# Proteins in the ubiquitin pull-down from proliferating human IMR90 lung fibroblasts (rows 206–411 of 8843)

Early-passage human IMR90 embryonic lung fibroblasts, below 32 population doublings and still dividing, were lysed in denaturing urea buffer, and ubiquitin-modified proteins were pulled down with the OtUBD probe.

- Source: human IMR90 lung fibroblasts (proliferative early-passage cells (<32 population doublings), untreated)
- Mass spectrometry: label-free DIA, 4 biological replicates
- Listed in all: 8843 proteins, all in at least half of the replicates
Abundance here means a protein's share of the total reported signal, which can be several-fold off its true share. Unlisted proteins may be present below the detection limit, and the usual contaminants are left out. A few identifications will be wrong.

HMGB1 (High mobility group protein B1) [P09429]: 0.072%; HNRNPU (Heterogeneous nuclear ribonucleoprotein U) [Q00839]: 0.071%; RPL10 (Large ribosomal subunit protein uL16) [P27635]: 0.071%; POLR1C (DNA-directed RNA polymerases I and III subunit RPAC1) [O15160]: 0.071%; XRCC5 (X-ray repair cross-complementing protein 5) [P13010]: 0.07%; ACTR2 (Actin-related protein 2) [P61160]: 0.07%; VCL (Vinculin) [P18206]: 0.069%; MDH2 (Malate dehydrogenase, mitochondrial) [P40926]: 0.069%; HSPE1 (10 kDa heat shock protein, mitochondrial) [P61604]: 0.069%; CAPZA1 (F-actin-capping protein subunit alpha-1) [P52907]: 0.069%; RALGAPA2 (Ral GTPase-activating protein subunit alpha-2) [Q2PPJ7]: 0.069%; SLC25A3 (Solute carrier family 25 member 3) [Q00325]: 0.069%; DDX39B (Spliceosome RNA helicase DDX39B) [Q13838]: 0.069%; RACK1 (Small ribosomal subunit protein RACK1) [P63244]: 0.068%; HNRNPH1 (Heterogeneous nuclear ribonucleoprotein H) [P31943]: 0.068%; H1-2 (Histone H1.2) [P16403]: 0.068%; PHF23 (PHD finger protein 23) [Q9BUL5]: 0.068%; CKAP4 (Cytoskeleton-associated protein 4) [Q07065]: 0.068%; NCL (Nucleolin) [H7BY16]: 0.067%; RPL37A (Large ribosomal subunit protein eL43) [P61513]: 0.067%; NME2 (Nucleoside diphosphate kinase B) [P22392]: 0.067%; FASN (Fatty acid synthase) [P49327]: 0.066%.
CALU (Calumenin) [O43852]: 0.066%; YKT6 (Synaptobrevin homolog YKT6) [O15498]: 0.065%; YBX1 (Y-box-binding protein 1) [P67809]: 0.065%; RPL30 (Large ribosomal subunit protein eL30) [P62888]: 0.065%; NACA (Nascent polypeptide-associated complex subunit alpha, muscle-specific form) [E9PAV3]: 0.065%; SGPL1 (Sphingosine-1-phosphate lyase 1) [O95470]: 0.065%; COL1A1 (Collagen alpha-1(I) chain) [P02452]: 0.065%; PABPC1 (Polyadenylate-binding protein) [A0A7I2YQ88]: 0.064%; OAT (Ornithine aminotransferase, mitochondrial) [P04181]: 0.064%; COTL1 (Coactosin-like protein) [Q14019]: 0.063%; MYOF (Myoferlin) [Q9NZM1]: 0.063%; DPYSL2 (Dihydropyrimidinase-related protein 2) [Q16555]: 0.062%; PLEC (Plectin) [Q15149]: 0.062%; SYNCRIP (Heterogeneous nuclear ribonucleoprotein Q) [O60506]: 0.062%; LAMP1 (Lysosome-associated membrane glycoprotein 1) [P11279]: 0.061%; MYL12B/MYL12A (Myosin regulatory light chain 12B) [O14950]: 0.061%; RPL21 (Large ribosomal subunit protein eL21) [P46778]: 0.061%; FAU (Ubiquitin-like FUBI-ribosomal protein eS30 fusion protein) [P62861]: 0.061%; AKR1A1 (Aldo-keto reductase family 1 member A1) [P14550]: 0.06%; CCT6A (T-complex protein 1 subunit zeta) [P40227]: 0.06%; CCT3 (T-complex protein 1 subunit gamma) [P49368]: 0.06%; PLS3 (Plastin-3) [P13797]: 0.06%.
EHD2 (EH domain-containing protein 2) [Q9NZN4]: 0.06%; CCT4 (T-complex protein 1 subunit delta) [P50991]: 0.059%; UBA1 (Ubiquitin-like modifier-activating enzyme 1) [P22314]: 0.059%; RAB1A (Ras-related protein Rab-1A) [P62820]: 0.059%; KPNB1 (Importin subunit beta-1) [Q14974]: 0.059%; RPL36 (Large ribosomal subunit protein eL36) [Q9Y3U8]: 0.059%; DSTN (Destrin) [P60981]: 0.058%; RAB7A (Ras-related protein Rab-7a) [P51149]: 0.058%; H2AZ1/H2AZ2 (Histone H2A.Z) [P0C0S5]: 0.058%; HNRNPL (Heterogeneous nuclear ribonucleoprotein L) [A0A3B3ITJ4]: 0.058%; ZYX (Zyxin) [Q15942]: 0.057%; HNRNPAB (Heterogeneous nuclear ribonucleoprotein A/B) [Q99729]: 0.057%; LGALS3 (Galectin-3) [P17931]: 0.057%; HNRNPF (Heterogeneous nuclear ribonucleoprotein F) [P52597]: 0.057%; ACTR3 (Actin-related protein 3) [P61158]: 0.057%; RPL34 (Large ribosomal subunit protein eL34) [P49207]: 0.057%; GANAB (Neutral alpha-glucosidase AB) [Q14697]: 0.056%; SET (Protein SET) [Q01105]: 0.056%; ARF5 (ADP-ribosylation factor 5) [P84085]: 0.056%; CAPN2 (Calpain-2 catalytic subunit) [P17655]: 0.055%; RPS15 (Small ribosomal subunit protein uS19) [P62841]: 0.055%; SNRPB (Small nuclear ribonucleoprotein-associated proteins B and B') [P14678]: 0.055%.
HNRNPM (Heterogeneous nuclear ribonucleoprotein M) [P52272]: 0.055%; TUBA4A (Tubulin alpha-4A chain) [P68366]: 0.055%; PTBP1 (Polypyrimidine tract-binding protein 1) [P26599]: 0.055%; ILF2 (Interleukin enhancer-binding factor 2) [Q12905]: 0.054%; HSPB6 (Heat shock protein beta-6) [O14558]: 0.054%; RPS28 (Small ribosomal subunit protein eS28) [P62857]: 0.054%; RPL9 (Large ribosomal subunit protein uL6) [P32969]: 0.054%; CCT8 (T-complex protein 1 subunit theta) [P50990]: 0.053%; CYB5R3 (NADH-cytochrome b5 reductase 3) [P00387]: 0.053%; PTK7 (Inactive tyrosine-protein kinase 7) [Q13308]: 0.053%; LRBA (Lipopolysaccharide-responsive and beige-like anchor protein) [A0A494C1L5]: 0.053%; MDH1 (Malate dehydrogenase, cytoplasmic) [P40925]: 0.052%; SAR1A (Small COPII coat GTPase SAR1A) [Q9NR31]: 0.052%; H2AC21 (Histone H2A type 2-B) [Q8IUE6]: 0.052%; PDIA4 (Protein disulfide-isomerase A4) [P13667]: 0.052%; RPL28 (Large ribosomal subunit protein eL28) [P46779]: 0.052%; MRTFB (Myocardin-related transcription factor B) [Q9ULH7]: 0.052%; RAB5C (Ras-related protein Rab-5C) [P51148]: 0.051%; SRSF7 (Serine/arginine-rich splicing factor 7) [Q16629]: 0.051%; PGD (6-phosphogluconate dehydrogenase, decarboxylating) [P52209]: 0.051%; KIF2A (Kinesin-like protein) [A0A6Q8PFA6]: 0.051%; RPL17 (Large ribosomal subunit protein uL22) [P18621]: 0.051%.
THY1 (Thy-1 membrane glycoprotein) [E9PNQ8]: 0.051%; TXNDC5 (Thioredoxin domain-containing protein 5) [Q8NBS9]: 0.051%; TCP1 (T-complex protein 1 subunit alpha) [P17987]: 0.051%; HSPA4 (Heat shock 70 kDa protein 4) [P34932]: 0.051%; ARF1 (ADP-ribosylation factor 1) [P84077]: 0.051%; SOD1 (Superoxide dismutase [Cu-Zn]) [P00441]: 0.051%; CSRP1 (Cysteine and glycine-rich protein 1) [P21291]: 0.051%; VDAC2 (Non-selective voltage-gated ion channel VDAC2) [P45880]: 0.051%; SEPTIN9 (Septin-9) [Q9UHD8]: 0.05%; HNRNPA3 (Heterogeneous nuclear ribonucleoprotein A3) [P51991]: 0.05%; CCT7 (T-complex protein 1 subunit eta) [Q99832]: 0.05%; ZBTB38 (Zinc finger and BTB domain-containing protein 38) [Q8NAP3]: 0.05%; RAP1A (Ras-related protein Rap-1A) [P62834]: 0.05%; LAMP2 (Lysosome-associated membrane glycoprotein 2) [P13473]: 0.05%; HSPA9 (Stress-70 protein, mitochondrial) [P38646]: 0.05%; ARPC2 (Actin-related protein 2/3 complex subunit 2) [O15144]: 0.05%; PFKP (ATP-dependent 6-phosphofructokinase, platelet type) [Q01813]: 0.049%; CNN2 (Calponin-2) [Q99439]: 0.049%; ARHGDIA (Rho GDP-dissociation inhibitor 1) [P52565]: 0.049%; SRA1 (Steroid receptor RNA activator 1) [Q9HD15]: 0.049%; DMAC2 (Distal membrane-arm assembly complex protein 2) [Q9NW81]: 0.049%; SMARCC1 (SWI/SNF complex subunit SMARCC1) [Q92922]: 0.048%.
DDX42 (ATP-dependent RNA helicase DDX42) [Q86XP3]: 0.048%; CS (Citrate synthase, mitochondrial) [O75390]: 0.048%; RAB8A (Ras-related protein Rab-8A) [P61006]: 0.048%; PSMA1 (Proteasome subunit alpha type-1) [P25786]: 0.048%; BTF3 (Transcription factor BTF3) [P20290]: 0.048%; FUBP3 (Far upstream element-binding protein 3) [Q96I24]: 0.047%; RPN1 (Dolichyl-diphosphooligosaccharide--protein glycosyltransferase subunit 1) [P04843]: 0.047%; RBM3 (RNA-binding protein 3) [P98179]: 0.047%; CCT2 (T-complex protein 1 subunit beta) [P78371]: 0.047%; PLIN3 (Perilipin-3) [O60664]: 0.047%; HMGB2 (High mobility group protein B2) [P26583]: 0.047%; CTTN (Src substrate cortactin) [Q14247]: 0.047%; DYNLL1 (Dynein light chain 1, cytoplasmic) [P63167]: 0.047%; PHB1 (Prohibitin 1) [P35232]: 0.047%; PABPC4 (Polyadenylate-binding protein 4) [Q13310]: 0.046%; SRSF2 (Serine/arginine-rich splicing factor 2) [Q01130]: 0.046%; SRSF3 (Serine/arginine-rich splicing factor 3) [P84103]: 0.046%; PDRG1 (p53 and DNA damage-regulated protein 1) [Q9NUG6]: 0.046%; CALD1 (Caldesmon) [Q05682]: 0.046%; NONO (Non-POU domain-containing octamer-binding protein) [Q15233]: 0.046%; CD59 (CD59 glycoprotein) [P13987]: 0.046%; MVP (Major vault protein) [Q14764]: 0.045%.
SEC61A1 (Protein transport protein Sec61 subunit alpha isoform 1) [P61619]: 0.045%; PHB2 (Prohibitin-2) [Q99623]: 0.045%; PPP2R1A (Serine/threonine-protein phosphatase 2A 65 kDa regulatory subunit A alpha isoform) [P30153]: 0.045%; NOC3L (Nucleolar complex protein 3 homolog) [Q8WTT2]: 0.045%; UBE2N (Ubiquitin-conjugating enzyme E2 N) [P61088]: 0.045%; LAP3 (Cytosol aminopeptidase) [P28838]: 0.045%; GPI (Glucose-6-phosphate isomerase) [P06744]: 0.045%; PCNA (Proliferating cell nuclear antigen) [P12004]: 0.044%; SMC4 (Structural maintenance of chromosomes protein 4) [Q9NTJ3]: 0.044%; TALDO1 (Transaldolase) [P37837]: 0.044%; S100A10 (Protein S100-A10) [P60903]: 0.044%; TMED10 (Transmembrane emp24 domain-containing protein 10) [P49755]: 0.044%; DHX9 (ATP-dependent RNA helicase A) [Q08211]: 0.044%; ITGA3 (Integrin alpha-3) [P26006]: 0.044%; SURF4 (Surfeit locus protein 4) [O15260]: 0.044%; POFUT2 (GDP-fucose protein O-fucosyltransferase 2) [Q9Y2G5]: 0.043%; PBK (Lymphokine-activated killer T-cell-originated protein kinase) [Q96KB5]: 0.043%; MT-CO2 (Cytochrome c oxidase subunit 2) [P00403]: 0.043%; ACLY (ATP-citrate synthase) [P53396]: 0.043%; SNRPD3 (Small nuclear ribonucleoprotein Sm D3) [P62318]: 0.043%; G6PD (Glucose-6-phosphate 1-dehydrogenase) [P11413]: 0.043%; PRDX3 (Thioredoxin-dependent peroxide reductase, mitochondrial) [P30048]: 0.043%.
STIP1 (Stress-induced-phosphoprotein 1) [P31948]: 0.043%; MARCKS (Myristoylated alanine-rich C-kinase substrate) [P29966]: 0.043%; NT5E (5'-nucleotidase) [P21589]: 0.043%; RPL38 (Large ribosomal subunit protein eL38) [P63173]: 0.042%; PSMA6 (Proteasome subunit alpha type-6) [P60900]: 0.042%; SNRPE (Small nuclear ribonucleoprotein E) [P62304]: 0.042%; RAB13 (Ras-related protein Rab-13) [P51153]: 0.042%; AKR1B1 (Aldo-keto reductase family 1 member B1) [P15121]: 0.042%; PODXL (Podocalyxin) [O00592]: 0.042%; XRCC6 (X-ray repair cross-complementing protein 6) [P12956]: 0.042%; VAT1 (Synaptic vesicle membrane protein VAT-1 homolog) [Q99536]: 0.042%; SERBP1 (SERPINE1 mRNA-binding protein 1) [Q8NC51]: 0.042%; FKBP10 (Peptidyl-prolyl cis-trans isomerase FKBP10) [Q96AY3]: 0.041%; CAPZB (F-actin-capping protein subunit beta) [P47756]: 0.041%; PEBP1 (Phosphatidylethanolamine-binding protein 1) [P30086]: 0.041%; A0A1W2PNV4 (Actin-related protein 2/3 complex subunit 1A): 0.041%; NAP1L4 (Nucleosome assembly protein 1-like 4) [Q99733]: 0.041%; SRSF4 (Serine/arginine-rich splicing factor 4) [Q08170]: 0.041%; SEPTIN7 (Septin-7) [Q16181]: 0.041%; PAIP1 (Polyadenylate-binding protein-interacting protein 1) [Q9H074]: 0.04%; TPM1 (Tropomyosin alpha-1 chain) [P09493]: 0.04%; RNH1 (Ribonuclease inhibitor) [P13489]: 0.04%.
MAP4 (Microtubule-associated protein) [A0A804HKE7]: 0.04%; S100A6 (Protein S100-A6) [P06703]: 0.04%; YWHAB (14-3-3 protein beta/alpha) [P31946]: 0.04%; G3BP1 (Ras GTPase-activating protein-binding protein 1) [Q13283]: 0.04%; RAC2 (Rac family small GTPase 2) [B1AH77]: 0.04%; CAPG (Macrophage-capping protein) [P40121]: 0.04%; AKAP17A (A-kinase anchor protein 17A) [Q02040]: 0.04%; ASMTL (Probable bifunctional dTTP/UTP pyrophosphatase/methyltransferase protein) [O95671]: 0.039%; RAB1B (Ras-related protein Rab-1B) [Q9H0U4]: 0.039%; SRM (Spermidine synthase) [P19623]: 0.039%; S100A11 (Protein S100-A11) [P31949]: 0.039%; UBE2V2 (Ubiquitin-conjugating enzyme E2 variant 2) [Q15819]: 0.039%; TPM4 (Tropomyosin alpha-4 chain) [P67936]: 0.039%; RHOT2 (Mitochondrial Rho GTPase 2) [Q8IXI1]: 0.039%; DDOST (Dolichyl-diphosphooligosaccharide--protein glycosyltransferase 48 kDa subunit) [P39656]: 0.039%; SNRPGP15/SNRPG (Putative small nuclear ribonucleoprotein G-like protein 15) [A8MWD9]: 0.039%; MAPK1 (Mitogen-activated protein kinase 1) [P28482]: 0.039%; MAP1LC3A (Microtubule-associated protein 1 light chain 3 alpha) [Q9H492]: 0.039%; SLC25A22 (Mitochondrial glutamate carrier 1) [Q9H936]: 0.039%; RBMX (RNA-binding motif protein, X chromosome) [P38159]: 0.038%; BUD13 (BUD13 homolog) [Q9BRD0]: 0.038%; CDC42 (Cell division control protein 42 homolog) [P60953]: 0.038%.
COL6A3 (Collagen alpha-3(VI) chain) [P12111]: 0.038%; SUN2 (SUN domain-containing protein 2) [Q9UH99]: 0.038%; IGF2BP1 (Insulin-like growth factor 2 mRNA-binding protein 1) [Q9NZI8]: 0.038%; BZW2 (eIF5-mimic protein 1) [Q9Y6E2]: 0.038%; DYNC1H1 (Cytoplasmic dynein 1 heavy chain 1) [Q14204]: 0.038%; SEPTIN2 (Septin-2) [Q15019]: 0.038%; ENOPH1 (Enolase-phosphatase E1) [Q9UHY7]: 0.038%; HEXB (Beta-hexosaminidase subunit beta) [P07686]: 0.038%.